PAE2, Proteasome subunit alpha type-5-B in Arabidopsis thaliana [Q42134]

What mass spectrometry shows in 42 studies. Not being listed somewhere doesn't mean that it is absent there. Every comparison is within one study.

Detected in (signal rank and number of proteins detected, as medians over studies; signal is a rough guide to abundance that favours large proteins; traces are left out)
  leaf	rank 820 of 2800 (5 studies, 620 to 2200)
  rosette	rank 1100 of 3800 (3 studies, 1100 to 2700)
  seedling	rank 1200 of 4200 (14 studies, middle half 810 to 2000)
  seedling (Arabidopsis thaliana with Actinacidiphila bryophytorum)	rank 930 of 2400 (1 study)
  seedling (Arabidopsis thaliana with Actinacidiphila cocklensis)	rank 940 of 2400 (1 study)
  root	rank 1900 of 6600 (5 studies, 410 to 5000)
  whole plant	rank 1900 of 4800 (4 studies, 1100 to 3000)
  shoot	rank 2300 of 6100 (2 studies, 720 to 4000)
  cultured cells	rank 1800 of 3500 (3 studies, 290 to 2300)
  mature pollen	rank 2300 of 3700 (1 study)
  seed	rank 2900 of 4600 (2 studies, 890 to 5000)
  cell suspension culture	rank 3300 of 4800 (1 study)

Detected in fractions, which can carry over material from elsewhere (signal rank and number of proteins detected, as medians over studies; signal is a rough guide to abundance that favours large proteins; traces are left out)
  cell suspension culture, soluble fraction	rank 300 of 6000 (1 study)
  hypocotyl, cytosol	rank 260 of 1700 (1 study)
  rosette, apoplast	rank 200 of 820 (1 study)
  leaf apoplast, apoplastic fluid (Arabidopsis thaliana with Albugo candida)	rank 610 of 2000 (1 study)

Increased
  Arabidopsis thaliana plants | nitrogen starvation vs control with nitrogen, in atg5 knockout | 1.6-fold (n=4)

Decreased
  6-day-old Arabidopsis thaliana Col-0 seedlings | lincomycin vs untreated, in Col-0 | 2.9-fold (n=3)

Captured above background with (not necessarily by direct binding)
  affinity purifications from Arabidopsis thaliana seedlings | PAG1 pull-down vs untagged Col-0 control, both without ATP | 55-fold (n=3)
  affinity purifications from Arabidopsis thaliana seedlings | PAG1 pull-down vs untagged Col-0 control, both with ATP | 12-fold (n=3)
  affinity purifications from Arabidopsis thaliana seedlings | RPT4a pull-down vs untagged Col-0 control, both with ATP | 6.9-fold (n=3)